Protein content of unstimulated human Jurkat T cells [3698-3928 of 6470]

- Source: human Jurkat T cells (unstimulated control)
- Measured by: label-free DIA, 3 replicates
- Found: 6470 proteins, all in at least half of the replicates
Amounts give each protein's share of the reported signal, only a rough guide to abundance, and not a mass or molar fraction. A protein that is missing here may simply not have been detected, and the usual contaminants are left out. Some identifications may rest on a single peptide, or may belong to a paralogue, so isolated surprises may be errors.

3698. MAEA (E3 ubiquitin-protein transferase MAEA) [Q7L5Y9]  21 ppm
3699. ENO3 (Beta-enolase) [P13929]  21 ppm
3700. RNF220 (E3 ubiquitin-protein ligase RNF220) [Q5VTB9]  21 ppm
3701. BORCS7 (BLOC-1-related complex subunit 7) [Q96B45]  21 ppm
3702. GOLGB1 (Golgin subfamily B member 1) [Q14789]  21 ppm
3703. BUB1 (Mitotic checkpoint serine/threonine-protein kinase BUB1) [O43683]  21 ppm
3704. BRD4/BRD2 (Bromodomain-containing protein 4) [O60885]  21 ppm
3705. UBE2L6 (Ubiquitin/ISG15-conjugating enzyme E2 L6) [O14933]  21 ppm
3706. TOX4/TOX (TOX high mobility group box family member 4) [O94842]  21 ppm
3707. COG7 (Conserved oligomeric Golgi complex subunit 7) [P83436]  21 ppm
3708. IGFBP2 (Insulin-like growth factor-binding protein 2) [P18065]  21 ppm
3709. CMTM3 (CKLF-like MARVEL transmembrane domain-containing protein 3) [Q96MX0]  21 ppm
3710. NDUFA12 (NADH dehydrogenase [ubiquinone] 1 alpha subcomplex subunit 12) [Q9UI09]  21 ppm
3711. GET4 (Golgi to ER traffic protein 4 homolog) [Q7L5D6]  21 ppm
3712. HMG20B (SWI/SNF-related matrix-associated actin-dependent regulator of chromatin subfamily E member 1-related) [Q9P0W2]  21 ppm
3713. NEMF (Ribosome quality control complex subunit NEMF) [O60524]  21 ppm
3714. LPCAT3 (Lysophospholipid acyltransferase 5) [Q6P1A2]  21 ppm
3715. MED29 (Mediator of RNA polymerase II transcription subunit 29) [Q9NX70]  21 ppm
3716. ATP5MC1/ATP5MC3/ATP5MC2 (ATP synthase F(0) complex subunit C1, mitochondrial) [P05496]  21 ppm
3717. GOLGA2 (Golgin subfamily A member 2) [Q08379]  21 ppm
3718. RNF14 (E3 ubiquitin-protein ligase RNF14) [Q9UBS8]  21 ppm
3719. RABEP1 (Rab GTPase-binding effector protein 1) [Q15276]  21 ppm
3720. MRPL40 (Large ribosomal subunit protein mL40) [Q9NQ50]  21 ppm
3721. MARK3 (MAP/microtubule affinity-regulating kinase 3) [P27448]  21 ppm
3722. HSD17B11 (Estradiol 17-beta-dehydrogenase 11) [Q8NBQ5]  21 ppm
3723. MCCC1 (Methylcrotonoyl-CoA carboxylase subunit alpha, mitochondrial) [Q96RQ3]  21 ppm
3724. TLN2 (Talin-2) [Q9Y4G6]  21 ppm
3725. SETD7 (Histone-lysine N-methyltransferase SETD7) [Q8WTS6]  21 ppm
3726. POLG2 (DNA polymerase subunit gamma-2) [Q9UHN1]  21 ppm
3727. PHRF1 (PHD and RING finger domain-containing protein 1) [Q9P1Y6]  21 ppm
3728. SPART (Spartin) [Q8N0X7]  21 ppm
3729. DNAJC13 (DnaJ homolog subfamily C member 13) [O75165]  21 ppm
3730. LAMTOR4 (Ragulator complex protein LAMTOR4) [Q0VGL1]  21 ppm
3731. TBCC (Tubulin-specific chaperone C) [Q15814]  21 ppm
3732. ASCC1 (Activating signal cointegrator 1 complex subunit 1) [Q8N9N2]  21 ppm
3733. RBM15B (Putative RNA-binding protein 15B) [Q8NDT2]  21 ppm
3734. CENPB (Major centromere autoantigen B) [P07199]  21 ppm
3735. NFU1 (NFU1 iron-sulfur cluster scaffold homolog, mitochondrial) [Q9UMS0]  21 ppm
3736. ASRGL1 (Isoaspartyl peptidase/L-asparaginase) [Q7L266]  21 ppm
3737. STXBP3 (Syntaxin-binding protein 3) [O00186]  21 ppm
3738. MBD1 (Methyl-CpG-binding domain protein 1) [Q9UIS9]  21 ppm
3739. PCYOX1 (Prenylcysteine oxidase 1) [Q9UHG3]  21 ppm
3740. POLR3G (DNA-directed RNA polymerase III subunit RPC7) [O15318]  21 ppm
3741. PCIF1 (mRNA (2'-O-methyladenosine-N(6)-)-methyltransferase) [Q9H4Z3]  21 ppm
3742. TRAPPC12 (Trafficking protein particle complex subunit 12) [Q8WVT3]  21 ppm
3743. LRRFIP2 (Leucine-rich repeat flightless-interacting protein 2) [Q9Y608]  21 ppm
3744. CARS2 (Probable cysteine--tRNA ligase, mitochondrial) [Q9HA77]  21 ppm
3745. SMC6 (Structural maintenance of chromosomes protein 6) [Q96SB8]  21 ppm
3746. PLEKHA1 (Pleckstrin homology domain-containing family A member 1) [Q9HB21]  21 ppm
3747. WWOX (WW domain-containing oxidoreductase) [Q9NZC7]  21 ppm
3748. MLF2 (Myeloid leukemia factor 2) [Q15773]  21 ppm
3749. TOM1 (Target of Myb1 membrane trafficking protein) [O60784]  21 ppm
3750. TRAC (T cell receptor alpha chain constant) [P01848]  21 ppm
3751. LDAH (Lipid droplet-associated hydrolase) [Q9H6V9]  21 ppm
3752. HIBADH (3-hydroxyisobutyrate dehydrogenase, mitochondrial) [P31937]  21 ppm
3753. GIMAP2 (GTPase IMAP family member 2) [Q9UG22]  21 ppm
3754. RABGEF1 (Rab5 GDP/GTP exchange factor) [Q9UJ41]  21 ppm
3755. CRYZL1 (Quinone oxidoreductase-like protein 1) [O95825]  21 ppm
3756. RBM19 (Probable RNA-binding protein 19) [Q9Y4C8]  21 ppm
3757. EEF1AKMT4 (EEF1A lysine methyltransferase 4) [P0DPD7]  21 ppm
3758. AP3S1 (AP-3 complex subunit sigma-1) [Q92572]  21 ppm
3759. PPP3CA (Protein phosphatase 3 catalytic subunit alpha) [Q08209]  21 ppm
3760. ALG6 (Dolichyl pyrophosphate Man9GlcNAc2 alpha-1,3-glucosyltransferase) [Q9Y672]  21 ppm
3761. ATAT1 (Alpha-tubulin N-acetyltransferase 1) [Q5SQI0]  21 ppm
3762. SLC6A6 (Sodium- and chloride-dependent taurine transporter) [P31641]  20 ppm
3763. DENND10P1/DENND10 (Putative DENN domain-containing protein 10 B) [Q6NSW5]  20 ppm
3764. ISCU (Iron-sulfur cluster assembly enzyme ISCU) [Q9H1K1]  20 ppm
3765. CPD (Carboxypeptidase D) [O75976]  20 ppm
3766. UBE2E2 (Ubiquitin-conjugating enzyme E2 E2) [Q96LR5]  20 ppm
3767. SKA2 (Spindle and kinetochore-associated protein 2) [Q8WVK7]  20 ppm
3768. NBAS (NBAS subunit of NRZ tethering complex) [A2RRP1]  20 ppm
3769. COX16 (Cytochrome c oxidase assembly protein COX16 homolog, mitochondrial) [Q9P0S2]  20 ppm
3770. STX6 (Syntaxin-6) [O43752]  20 ppm
3771. GMEB1 (Glucocorticoid modulatory element-binding protein 1) [Q9Y692]  20 ppm
3772. PIP5K1A (Phosphatidylinositol 4-phosphate 5-kinase type-1 alpha) [Q99755]  20 ppm
3773. KLC2 (Kinesin light chain 2) [Q9H0B6]  20 ppm
3774. TAF9/TAF9B (Transcription initiation factor TFIID subunit 9) [Q16594]  20 ppm
3775. RBM12 (RNA-binding protein 12) [Q9NTZ6]  20 ppm
3776. NR2C2AP (Nuclear receptor 2C2-associated protein) [Q86WQ0]  20 ppm
3777. RAB43 (Ras-related protein Rab-43) [Q86YS6]  20 ppm
3778. GRAMD4 (GRAM domain-containing protein 4) [Q6IC98]  20 ppm
3779. LAIR1 (Leukocyte-associated immunoglobulin-like receptor 1) [Q6GTX8]  20 ppm
3780. ITGA6 (Integrin alpha-6) [P23229]  20 ppm
3781. HAUS7 (HAUS augmin-like complex subunit 7) [Q99871]  20 ppm
3782. METTL13 (eEF1A lysine and N-terminal methyltransferase) [Q8N6R0]  20 ppm
3783. PATZ1 (POZ-, AT hook-, and zinc finger-containing protein 1) [Q9HBE1]  20 ppm
3784. ALAD (Delta-aminolevulinic acid dehydratase) [P13716]  20 ppm
3785. OSBPL3 (Oxysterol-binding protein-related protein 3) [Q9H4L5]  20 ppm
3786. TARBP1 (tRNA (guanosine(18)-2'-O)-methyltransferase TARBP1) [Q13395]  20 ppm
3787. MAP1S (Microtubule-associated protein 1S) [Q66K74]  20 ppm
3788. OGFOD1 (Prolyl 3-hydroxylase OGFOD1) [Q8N543]  20 ppm
3789. NUBP1 (Cytosolic Fe-S cluster assembly factor NUBP1) [P53384]  20 ppm
3790. MTPAP (Poly(A) RNA polymerase, mitochondrial) [Q9NVV4]  20 ppm
3791. ZNF384 (Zinc finger protein 384) [Q8TF68]  20 ppm
3792. ITPK1 (Inositol-tetrakisphosphate 1-kinase) [Q13572]  20 ppm
3793. RNF168 (E3 ubiquitin-protein ligase RNF168) [Q8IYW5]  20 ppm
3794. GAA (Lysosomal alpha-glucosidase) [P10253]  20 ppm
3795. DCTD (Deoxycytidylate deaminase) [P32321]  20 ppm
3796. NAB1/NAB2 (NGFI-A-binding protein 1) [Q13506]  20 ppm
3797. DGKZ (Diacylglycerol kinase zeta) [Q13574]  20 ppm
3798. GNB1L (Guanine nucleotide-binding protein subunit beta-like protein 1) [Q9BYB4]  20 ppm
3799. GNPNAT1 (Glucosamine 6-phosphate N-acetyltransferase) [Q96EK6]  20 ppm
3800. TBC1D22A (TBC1 domain family member 22A) [Q8WUA7]  20 ppm
3801. SBF1 (Myotubularin-related protein 5) [O95248]  20 ppm
3802. NSUN5P2/NSUN5 (Putative methyltransferase NSUN5C) [Q63ZY6]  20 ppm
3803. DHRS1 (Dehydrogenase/reductase SDR family member 1) [Q96LJ7]  20 ppm
3804. MPLKIP (M-phase-specific PLK1-interacting protein) [Q8TAP9]  20 ppm
3805. SPINDOC (Spindlin interactor and repressor of chromatin-binding protein) [Q9BUA3]  20 ppm
3806. CNIH4 (Protein cornichon homolog 4) [Q9P003]  20 ppm
3807. ASCC2 (Activating signal cointegrator 1 complex subunit 2) [Q9H1I8]  20 ppm
3808. USP8 (Ubiquitin carboxyl-terminal hydrolase 8) [P40818]  20 ppm
3809. BOD1L1 (Biorientation of chromosomes in cell division protein 1-like 1) [Q8NFC6]  20 ppm
3810. MARS2 (Methionine--tRNA ligase, mitochondrial) [Q96GW9]  20 ppm
3811. RRAGA (Ras-related GTP-binding protein A) [Q7L523]  20 ppm
3812. GNL2 (Nucleolar GTP-binding protein 2) [Q13823]  20 ppm
3813. CHD2 (Chromodomain-helicase-DNA-binding protein 2) [O14647]  20 ppm
3814. AHCTF1 (Protein ELYS) [Q8WYP5]  20 ppm
3815. VPS28 (Vacuolar protein sorting-associated protein 28 homolog) [Q9UK41]  20 ppm
3816. RPL26L1 (Ribosomal protein uL24-like) [Q9UNX3]  20 ppm
3817. MIER1 (Mesoderm induction early response protein 1) [Q8N108]  20 ppm
3818. CTTN (Src substrate cortactin) [Q14247]  20 ppm
3819. LIME1 (Lck-interacting transmembrane adapter 1) [Q9H400]  20 ppm
3820. NUDT4 (Diphosphoinositol polyphosphate phosphohydrolase 2) [Q9NZJ9]  20 ppm
3821. ANXA4 (Annexin A4) [P09525]  20 ppm
3822. FCF1 (rRNA-processing protein FCF1 homolog) [Q9Y324]  20 ppm
3823. PICALM (Phosphatidylinositol-binding clathrin assembly protein) [Q13492]  20 ppm
3824. ABR (Active breakpoint cluster region-related protein) [Q12979]  20 ppm
3825. COG1 (Conserved oligomeric Golgi complex subunit 1) [Q8WTW3]  20 ppm
3826. TPRKB (EKC/KEOPS complex subunit TPRKB) [Q9Y3C4]  20 ppm
3827. PNPLA2 (Patatin-like phospholipase domain-containing protein 2) [Q96AD5]  20 ppm
3828. TIMMDC1 (Complex I assembly factor TIMMDC1, mitochondrial) [Q9NPL8]  20 ppm
3829. ALG13 (UDP-N-acetylglucosamine transferase subunit ALG13) [Q9NP73]  20 ppm
3830. NDE1 (Nuclear distribution protein nudE homolog 1) [Q9NXR1]  20 ppm
3831. TFB2M (Dimethyladenosine transferase 2, mitochondrial) [Q9H5Q4]  20 ppm
3832. MMAA (Methylmalonic aciduria type A protein, mitochondrial) [Q8IVH4]  20 ppm
3833. GNPDA2 (Glucosamine-6-phosphate deaminase 2) [Q8TDQ7]  20 ppm
3834. C8orf33 (UPF0488 protein C8orf33) [Q9H7E9]  20 ppm
3835. PDP1 ([Pyruvate dehydrogenase [acetyl-transferring]]-phosphatase 1, mitochondrial) [Q9P0J1]  20 ppm
3836. HINT3 (Adenosine 5'-monophosphoramidase HINT3) [Q9NQE9]  20 ppm
3837. ACAP2 (Arf-GAP with coiled-coil, ANK repeat and PH domain-containing protein 2) [Q15057]  20 ppm
3838. MRPL15 (Large ribosomal subunit protein uL15m) [Q9P015]  20 ppm
3839. MRPL44 (Large ribosomal subunit protein mL44) [Q9H9J2]  20 ppm
3840. ABHD16A (Phosphatidylserine lipase ABHD16A) [O95870]  20 ppm
3841. CDK13/CDK12 (Cyclin-dependent kinase 13) [Q14004]  20 ppm
3842. STX5 (Syntaxin-5) [Q13190]  20 ppm
3843. SCRN1 (Secernin-1) [Q12765]  20 ppm
3844. ANO6 (Anoctamin-6) [Q4KMQ2]  20 ppm
3845. ZMYND8 (MYND-type zinc finger-containing chromatin reader ZMYND8) [Q9ULU4]  20 ppm
3846. NDUFA9 (NADH dehydrogenase [ubiquinone] 1 alpha subcomplex subunit 9, mitochondrial) [Q16795]  20 ppm
3847. TAB1 (TGF-beta-activated kinase 1 and MAP3K7-binding protein 1) [Q15750]  20 ppm
3848. CPSF4 (Cleavage and polyadenylation specificity factor subunit 4) [O95639]  20 ppm
3849. SCAMP2 (Secretory carrier-associated membrane protein 2) [O15127]  20 ppm
3850. WASH3P/WASH2P (Putative WAS protein family homolog 3) [C4AMC7]  20 ppm
3851. GPD1/GPD1L (Glycerol-3-phosphate dehydrogenase [NAD(+)], cytoplasmic) [P21695]  20 ppm
3852. STK38/STK38L (Serine/threonine-protein kinase 38) [Q15208]  20 ppm
3853. NOM1 (Nucleolar MIF4G domain-containing protein 1) [Q5C9Z4]  20 ppm
3854. PLEKHA2 (Pleckstrin homology domain-containing family A member 2) [Q9HB19]  19 ppm
3855. STOM (Stomatin) [P27105]  19 ppm
3856. ABCC3/ABCC4/ABCC1 (ATP-binding cassette sub-family C member 3) [O15438]  19 ppm
3857. CAMLG (Guided entry of tail-anchored proteins factor CAMLG) [P49069]  19 ppm
3858. MND1 (Meiotic nuclear division protein 1 homolog) [Q9BWT6]  19 ppm
3859. TCP11L1 (T-complex protein 11-like protein 1) [Q9NUJ3]  19 ppm
3860. ARMC1 (Armadillo repeat-containing protein 1) [Q9NVT9]  19 ppm
3861. PUS7L (Pseudouridylate synthase PUS7L) [Q9H0K6]  19 ppm
3862. DOCK10 (Dedicator of cytokinesis protein 10) [Q96BY6]  19 ppm
3863. PPP1R2 (Protein phosphatase inhibitor 2) [P41236]  19 ppm
3864. PIKFYVE (1-phosphatidylinositol 3-phosphate 5-kinase) [Q9Y2I7]  19 ppm
3865. FUT8 (Alpha-(1,6)-fucosyltransferase) [Q9BYC5]  19 ppm
3866. NDUFAF1 (Complex I intermediate-associated protein 30, mitochondrial) [Q9Y375]  19 ppm
3867. TRIM26 (Tripartite motif-containing protein 26) [Q12899]  19 ppm
3868. Q6ZSR9 (Uncharacterized protein FLJ45252)  19 ppm
3869. CD247 (T-cell surface glycoprotein CD3 zeta chain) [P20963]  19 ppm
3870. HSP90AB3P (Putative heat shock protein HSP 90-beta-3) [Q58FF7]  19 ppm
3871. COX19 (Cytochrome c oxidase assembly protein COX19) [Q49B96]  19 ppm
3872. SSBP3 (Single-stranded DNA-binding protein 3) [Q9BWW4]  19 ppm
3873. ZFYVE19 (Abscission/NoCut checkpoint regulator) [Q96K21]  19 ppm
3874. ABRAXAS2 (BRISC complex subunit Abraxas 2) [Q15018]  19 ppm
3875. UCKL1 (Uridine-cytidine kinase-like 1) [Q9NWZ5]  19 ppm
3876. BDH1 (D-beta-hydroxybutyrate dehydrogenase, mitochondrial) [Q02338]  19 ppm
3877. COG6 (Conserved oligomeric Golgi complex subunit 6) [Q9Y2V7]  19 ppm
3878. QRSL1 (Glutamyl-tRNA(Gln) amidotransferase subunit A, mitochondrial) [Q9H0R6]  19 ppm
3879. RIOK2 (Serine/threonine-protein kinase RIO2) [Q9BVS4]  19 ppm
3880. ORC5 (Origin recognition complex subunit 5) [O43913]  19 ppm
3881. BLM (RecQ-like DNA helicase BLM) [P54132]  19 ppm
3882. MMGT1 (ER membrane protein complex subunit 5) [Q8N4V1]  19 ppm
3883. CHMP6 (Charged multivesicular body protein 6) [Q96FZ7]  19 ppm
3884. C15orf40 (UPF0235 protein C15orf40) [Q8WUR7]  19 ppm
3885. ZNF22 (Zinc finger protein 22) [P17026]  19 ppm
3886. WASHC5 (WASH complex subunit 5) [Q12768]  19 ppm
3887. MZT1 (Mitotic-spindle organizing protein 1) [Q08AG7]  19 ppm
3888. USE1 (Vesicle transport protein USE1) [Q9NZ43]  19 ppm
3889. GDAP1 (Ganglioside-induced differentiation-associated protein 1) [Q8TB36]  19 ppm
3890. IFNGR1 (Interferon gamma receptor 1) [P15260]  19 ppm
3891. MED23 (Mediator of RNA polymerase II transcription subunit 23) [Q9ULK4]  19 ppm
3892. ZNF579 (Zinc finger protein 579) [Q8NAF0]  19 ppm
3893. KIAA2013 (Uncharacterized protein KIAA2013) [Q8IYS2]  19 ppm
3894. DLG1 (Disks large homolog 1) [Q12959]  19 ppm
3895. RABGAP1L (Rab GTPase-activating protein 1-like) [Q5R372]  19 ppm
3896. SLC30A9 (Proton-coupled zinc antiporter SLC30A9, mitochondrial) [Q6PML9]  19 ppm
3897. SP1 (Transcription factor Sp1) [P08047]  19 ppm
3898. MAIP1 (m-AAA protease-interacting protein 1, mitochondrial) [Q8WWC4]  19 ppm
3899. MYO1D (Unconventional myosin-Id) [O94832]  19 ppm
3900. COPS7A (COP9 signalosome complex subunit 7a) [Q9UBW8]  19 ppm
3901. RIPK1 (Receptor-interacting serine/threonine-protein kinase 1) [Q13546]  19 ppm
3902. ZNF598 (E3 ubiquitin-protein ligase ZNF598) [Q86UK7]  19 ppm
3903. PTGES2 (Prostaglandin E synthase 2) [Q9H7Z7]  19 ppm
3904. CWC25 (Pre-mRNA-splicing factor CWC25 homolog) [Q9NXE8]  19 ppm
3905. MYD88 (Myeloid differentiation primary response protein MyD88) [Q99836]  19 ppm
3906. CHTF18 (Chromosome transmission fidelity protein 18 homolog) [Q8WVB6]  19 ppm
3907. RPS6KA5/RPS6KA4 (Ribosomal protein S6 kinase alpha-5) [O75582]  19 ppm
3908. HDAC3/HDAC1/HDAC2 (Histone deacetylase 3) [O15379]  19 ppm
3909. TUT1 (Speckle targeted PIP5K1A-regulated poly(A) polymerase) [Q9H6E5]  19 ppm
3910. PRORP (Mitochondrial ribonuclease P catalytic subunit) [O15091]  19 ppm
3911. MED8 (Mediator of RNA polymerase II transcription subunit 8) [Q96G25]  19 ppm
3912. SYTL1 (Synaptotagmin-like protein 1) [Q8IYJ3]  19 ppm
3913. NBN (Nibrin) [O60934]  19 ppm
3914. POP4 (Ribonuclease P protein subunit p29) [O95707]  19 ppm
3915. CETN3 (Centrin-3) [O15182]  19 ppm
3916. ISOC2 (Isochorismatase domain-containing protein 2) [Q96AB3]  19 ppm
3917. HEATR3 (HEAT repeat-containing protein 3) [Q7Z4Q2]  19 ppm
3918. KIF3A (Kinesin-like protein KIF3A) [Q9Y496]  19 ppm
3919. ZEB1 (Zinc finger E-box-binding homeobox 1) [P37275]  19 ppm
3920. PDRG1 (p53 and DNA damage-regulated protein 1) [Q9NUG6]  19 ppm
3921. HIRA (Protein HIRA) [P54198]  19 ppm
3922. RAB35 (Ras-related protein Rab-35) [Q15286]  19 ppm
3923. GTPBP3 (5-taurinomethyluridine-[tRNA] synthase subunit GTPB3, mitochondrial) [Q969Y2]  19 ppm
3924. BRMS1 (Breast cancer metastasis-suppressor 1) [Q9HCU9]  19 ppm
3925. PRUNE1 (Exopolyphosphatase PRUNE1) [Q86TP1]  19 ppm
3926. C17orf75 (Protein Njmu-R1) [Q9HAS0]  19 ppm
3927. EYA3 (Protein phosphatase EYA3) [Q99504]  19 ppm
3928. ARHGAP4 (Rho GTPase-activating protein 4) [P98171]  19 ppm